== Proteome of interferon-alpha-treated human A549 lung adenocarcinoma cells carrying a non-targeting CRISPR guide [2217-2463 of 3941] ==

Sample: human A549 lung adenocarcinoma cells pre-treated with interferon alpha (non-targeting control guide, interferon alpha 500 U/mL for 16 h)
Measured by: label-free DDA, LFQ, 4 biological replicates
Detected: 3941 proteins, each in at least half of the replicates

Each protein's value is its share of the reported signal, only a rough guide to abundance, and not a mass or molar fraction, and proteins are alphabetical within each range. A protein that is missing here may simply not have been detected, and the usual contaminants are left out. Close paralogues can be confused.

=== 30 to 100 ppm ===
gene	protein_name
AAR2	Protein AAR2 homolog
ABCF3	ATP-binding cassette sub-family F member 3
ACAA1	3-ketoacyl-CoA thiolase, peroxisomal
ACBD6	Acyl-CoA-binding domain-containing protein 6
ACY1	Aminoacylase-1
AGPAT5	1-acyl-sn-glycerol-3-phosphate acyltransferase epsilon
ALDH3B1	Aldehyde dehydrogenase family 3 member B1
ALDH9A1	4-trimethylaminobutyraldehyde dehydrogenase
ANAPC7	Anaphase-promoting complex subunit 7
AP1B1	AP-1 complex subunit beta-1
ARIH1	E3 ubiquitin-protein ligase ARIH1
ARPC1A	Actin-related protein 2/3 complex subunit 1A
ARPC5L	Actin-related protein 2/3 complex subunit 5-like protein
ARRB1	Beta-arrestin-1
ARSL	Arylsulfatase L
ASAH1	Acid ceramidase
ATP6V0D1	V-type proton ATPase subunit d 1
ATP6V1D	V-type proton ATPase subunit D
ATP6V1F	V-type proton ATPase subunit F
BABAM1	BRISC and BRCA1-A complex member 1
BACC1	BPTF-associated chromatin complex component 1
BCAT2	Branched-chain-amino-acid aminotransferase, mitochondrial
BET1	BET1 homolog
BICD2	Protein bicaudal D homolog 2
BIRC6	Dual E2 ubiquitin-conjugating enzyme/E3 ubiquitin-protein ligase BIRC6
BMS1	Ribosome biogenesis protein BMS1 homolog
BRD4	Bromodomain-containing protein 4
BRI3BP	BRI3-binding protein
C11orf98	Uncharacterized protein C11orf98
C9orf78	Splicing factor C9orf78
CAB39	Calcium-binding protein 39
CASP7	Caspase-7
CAV2	Caveolin-2
CBX1	Chromobox protein homolog 1
CCDC25	Coiled-coil domain-containing protein 25
CCDC51	Mitochondrial potassium channel
CCDC9	Coiled-coil domain-containing protein 9
CCNK	Cyclin-K
CCNT1	Cyclin-T1
CD109	CD109 antigen
CD59	CD59 glycoprotein
CD99L2	CD99 antigen-like protein 2
CDK7	Cyclin-dependent kinase 7
CEBPZ	CCAAT/enhancer-binding protein zeta
CENPV	Centromere protein V
CEP170	Centrosomal protein of 170 kDa
CHCHD6	MICOS complex subunit MIC25
CHMP5	Charged multivesicular body protein 5
CKS2	Cyclin-dependent kinases regulatory subunit 2
CLASP2	CLIP-associating protein 2
COA6	Cytochrome c oxidase assembly factor 6 homolog
COMMD2	COMM domain-containing protein 2
COMMD8	COMM domain-containing protein 8
COPG2	Coatomer subunit gamma-2
COPS7B	COP9 signalosome complex subunit 7b
CPSF1	Cleavage and polyadenylation specificity factor subunit 1
CRAT	Carnitine O-acetyltransferase
CRIP2	Cysteine-rich protein 2
CRTAP	Cartilage-associated protein
CSNK1A1	Casein kinase I isoform alpha
CSNK2A2	Casein kinase II subunit alpha'
DDX27	Probable ATP-dependent RNA helicase DDX27
DERL1	Derlin-1
DHX16	Pre-mRNA-splicing factor ATP-dependent RNA helicase DHX16
DNAAF5	Dynein axonemal assembly factor 5
DUSP12	Dual specificity protein phosphatase 12
EARS2	Nondiscriminating glutamyl-tRNA synthetase EARS2, mitochondrial
EMC8	ER membrane protein complex subunit 8
ENO3	Beta-enolase
ENY2	Transcription and mRNA export factor ENY2
EPDR1	Mammalian ependymin-related protein 1
EPHA2	Ephrin type-A receptor 2
ERBIN	Erbin
ERC1	ELKS/Rab6-interacting/CAST family member 1
ERMP1	Endoplasmic reticulum metallopeptidase 1
EXOSC3	Exosome complex component RRP40
EXOSC9	Exosome complex component RRP45
FADD	FAS-associated death domain protein
FAH	Fumarylacetoacetase
FAM98B	Protein FAM98B
FAU	Ubiquitin-like FUBI-ribosomal protein eS30 fusion protein
FDFT1	Squalene synthase
FHL2	Four and a half LIM domains protein 2
FKBP5	Peptidyl-prolyl cis-trans isomerase FKBP5
FLOT1	Flotillin-1
FNTA	Protein farnesyltransferase/geranylgeranyltransferase type-1 subunit alpha
GALM	Galactose mutarotase
GAPVD1	GTPase-activating protein and VPS9 domain-containing protein 1
GATAD2B	Transcriptional repressor p66-beta
GCA	Grancalcin
GEMIN4	Gem-associated protein 4
GEMIN7	Gem-associated protein 7
GGCT	Gamma-glutamylcyclotransferase
GGH	Gamma-glutamyl hydrolase
GIT1	ARF GTPase-activating protein GIT1
GMPPB	Mannose-1-phosphate guanylyltransferase catalytic subunit beta
GMPR2	GMP reductase 2
GNA13	Guanine nucleotide-binding protein subunit alpha-13
GNPDA1	Glucosamine-6-phosphate deaminase 1
GOSR1	Golgi SNAP receptor complex member 1
GPKOW	G-patch domain and KOW motifs-containing protein
GPN1	GPN-loop GTPase 1
GRIPAP1	GRIP1-associated protein 1
GRWD1	Glutamate-rich WD repeat-containing protein 1
GTF3C5	General transcription factor 3C polypeptide 5
HACD2	Very-long-chain (3R)-3-hydroxyacyl-CoA dehydratase 2
HBS1L	HBS1-like protein
HDDC3	Guanosine-3',5'-bis(diphosphate) 3'-pyrophosphohydrolase MESH1
HEXA	Beta-hexosaminidase subunit alpha
HMG20A	High mobility group protein 20A
IDH3G	Isocitrate dehydrogenase [NAD] subunit gamma, mitochondrial
IFIH1	Interferon-induced helicase C domain-containing protein 1
IMPDH1	Inosine-5'-monophosphate dehydrogenase 1
IPO11	Importin-11
IRF2BP1	Interferon regulatory factor 2-binding protein 1
IRF3	Interferon regulatory factor 3
JMJD6	Bifunctional arginine demethylase and lysyl-hydroxylase JMJD6
KDM3B	Lysine-specific demethylase 3B
KIAA1143	Uncharacterized protein KIAA1143
KIFC3	Kinesin-like protein KIFC3
KLC2	Kinesin light chain 2
LARP4B	La-related protein 4B
LCLAT1	Lysocardiolipin acyltransferase 1
LIMCH1	LIM and calponin homology domains-containing protein 1
MACF1	Microtubule-actin cross-linking factor 1, isoforms 1/2/3/4/5
MACROH2A2	Core histone macro-H2A.2
MARK2	Serine/threonine-protein kinase MARK2
MDN1	Midasin
MON2	Protein MON2 homolog
MORF4L2	Mortality factor 4-like protein 2
MRM1	rRNA methyltransferase 1, mitochondrial
MRPL17	Large ribosomal subunit protein bL17m
MRPL2	Large ribosomal subunit protein uL2m
MRPL27	Large ribosomal subunit protein bL27m
MRPL49	Large ribosomal subunit protein mL49
MRPL58	Large ribosomal subunit protein mL62
MRPL9	Large ribosomal subunit protein bL9m
MTOR	Serine/threonine-protein kinase mTOR
MYO1E	Unconventional myosin-Ie
NDUFA12	NADH dehydrogenase [ubiquinone] 1 alpha subcomplex subunit 12
NDUFB4	NADH dehydrogenase [ubiquinone] 1 beta subcomplex subunit 4
NDUFB9	NADH dehydrogenase [ubiquinone] 1 beta subcomplex subunit 9
NUB1	NEDD8 ultimate buster 1
NUDT19	Acyl-coenzyme A diphosphatase NUDT19
NUP210	Nuclear pore membrane glycoprotein 210
NUP85	Nuclear pore complex protein Nup85
NUP88	Nuclear pore complex protein Nup88
OSGEP	tRNA N6-adenosine threonylcarbamoyltransferase
OTUD6B	Deubiquitinase OTUD6B
PAF1	RNA polymerase II-associated factor 1 homolog
PALS2	Protein PALS2
PAPSS1	Bifunctional 3'-phosphoadenosine 5'-phosphosulfate synthase 1
PARD3	Partitioning defective 3 homolog
PARP14	Protein mono-ADP-ribosyltransferase PARP14
PARP9	Protein mono-ADP-ribosyltransferase PARP9
PC	Pyruvate carboxylase, mitochondrial
PDS5A	Sister chromatid cohesion protein PDS5 homolog A
PEG10	Retrotransposon-derived protein PEG10
PFDN4	Prefoldin subunit 4
PIGS	GPI-anchor transamidase component PIGS
PINX1/SOX7	PIN2/TERF1-interacting telomerase inhibitor 1
PLA2G4A	Cytosolic phospholipase A2
PLPBP	Pyridoxal phosphate homeostasis protein
PLXNB2	Plexin-B2
PMPCB	Mitochondrial-processing peptidase subunit beta
POLE4	DNA polymerase epsilon subunit 4
POLR2L	DNA-directed RNA polymerases I, II, and III subunit RPABC5
POLR2M	DNA-directed RNA polymerase II subunit GRINL1A, isoforms 4/5
PPHLN1	Periphilin-1
PPIH	Peptidyl-prolyl cis-trans isomerase H
PPP1R7	Protein phosphatase 1 regulatory subunit 7
PPP1R8	Nuclear inhibitor of protein phosphatase 1
PPP1R9B	Neurabin-2
PPP2R5E	Serine/threonine-protein phosphatase 2A 56 kDa regulatory subunit epsilon isoform
PPP6R1	Serine/threonine-protein phosphatase 6 regulatory subunit 1
PRIM1	DNA primase small subunit
PRKAR1A	cAMP-dependent protein kinase type I-alpha regulatory subunit
PRMT3	Protein arginine N-methyltransferase 3
PSME4	Proteasome activator complex subunit 4
PSMG1	Proteasome assembly chaperone 1
PYCR2	Pyrroline-5-carboxylate reductase 2
QRICH1	Transcriptional regulator QRICH1
QSOX2	Sulfhydryl oxidase 2
RAB34	Ras-related protein Rab-34
RAB3GAP2	Rab3 GTPase-activating protein non-catalytic subunit
RAB9A	Ras-related protein Rab-9A
RAI14	Ankycorbin
RALA	Ras-related protein Ral-A
RALB	Ras-related protein Ral-B
RAP1GAP	Rap1 GTPase-activating protein 1
RBFOX2/RBFOX1	RNA binding protein fox-1 homolog 2
RBMS1	RNA-binding motif, single-stranded-interacting protein 1
RBPMS	RNA-binding protein with multiple splicing
RIC8A	Chaperone Ric-8A
RIGI	Antiviral innate immune response receptor RIG-I
RING1	E3 ubiquitin-protein ligase RING1
RIOX2	Ribosomal oxygenase 2
RNASEH2B	Ribonuclease H2 subunit B
RNF40	E3 ubiquitin-protein ligase BRE1B
RPP30	Ribonuclease P protein subunit p30
RPP40	Ribonuclease P protein subunit p40
RRP15	RRP15-like protein
RRP7A	Ribosomal RNA-processing protein 7 homolog A
RRP8	Ribosomal RNA-processing protein 8
SCAF8	SR-related and CTD-associated factor 8
SEL1L	Protein sel-1 homolog 1
SEPTIN8	Septin-8
SERPINB9	Serpin B9
SH3GLB2	Endophilin-B2
SH3KBP1	SH3 domain-containing kinase-binding protein 1
SIN3A	Paired amphipathic helix protein Sin3a
SLC1A4	Neutral amino acid transporter A
SLC25A24	Mitochondrial adenyl nucleotide antiporter SLC25A24
SLC27A2	Long-chain fatty acid transport protein 2
SNX27	Sorting nexin-27
SNX6	Sorting nexin-6
SPAG1	Sperm-associated antigen 1
SPAG7	Sperm-associated antigen 7
SPART	Spartin
SQLE	Squalene monooxygenase
SRGAP1	SLIT-ROBO Rho GTPase-activating protein 1
STAMBP	STAM-binding protein
STRBP	Spermatid perinuclear RNA-binding protein
STRN4	Striatin-4
SYNJ2BP	Synaptojanin-2-binding protein
TBC1D13	TBC1 domain family member 13
TBC1D5	TBC1 domain family member 5
TBL3	Transducin beta-like protein 3
TEX10	Testis-expressed protein 10
TGOLN2	Trans-Golgi network integral membrane protein 2
TIGAR	Fructose-2,6-bisphosphatase TIGAR
TMA16	Translation machinery-associated protein 16
TMTC3	Protein O-mannosyl-transferase TMTC3
TOMM34	Mitochondrial import receptor subunit TOM34
TPX2	Targeting protein for Xklp2
TTI1	TELO2-interacting protein 1 homolog
UACA	Uveal autoantigen with coiled-coil domains and ankyrin repeats
UBAP2	Ubiquitin-associated protein 2
UQCRB	Cytochrome b-c1 complex subunit 7
USP10	Ubiquitin carboxyl-terminal hydrolase 10
WASHC2C/WASHC2A	WASH complex subunit 2C
WDR74	WD repeat-containing protein 74
XPO5	Exportin-5
XPO7	Exportin-7
ZFP91	E3 ubiquitin-protein ligase ZFP91
ZNF787	Zinc finger protein 787
ZW10	Centromere/kinetochore protein zw10 homolog